**Gallus gallus TCF20 Transcription factor 20**

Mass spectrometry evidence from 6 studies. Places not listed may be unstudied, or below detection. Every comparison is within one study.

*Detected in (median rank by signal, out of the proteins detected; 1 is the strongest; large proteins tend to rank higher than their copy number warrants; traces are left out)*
* DT40 cells | #2300 of 6100 (1 study)
* bursa of Fabricius (Gallus gallus with Reticuloendotheliosis virus) | #2300 of 5600 (1 study)
* midbrain | #3400 of 5800 (1 study)

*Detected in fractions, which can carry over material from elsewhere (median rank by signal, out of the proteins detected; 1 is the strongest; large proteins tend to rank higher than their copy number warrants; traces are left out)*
* DT40 cells, chromatin | #960 of 4200 (1 study)

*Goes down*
* day 6 vs day 1 of chondrogenic culture, in chondrogenic micromass cultures from chicken embryonic limb bud chondroprogenitor cells: 1.6x (n=3)

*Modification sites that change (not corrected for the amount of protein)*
* S521 phosphorylation (A0A1D5P5K6): diapause (cold storage at 16 °C for about a week) vs fresh, in chicken embryos (blastoderm): 1.4x lower (n=3)
* S521 phosphorylation (A0A1D5P5K6): 4 h incubation at 37.8 °C vs diapause, in chicken embryos (blastoderm): 1.4x higher (n=3)
* S521+S524 phosphorylation (A0A1D5P5K6): diapause (cold storage at 16 °C for about a week) vs fresh, in chicken embryos (blastoderm): 1.4x lower (n=3)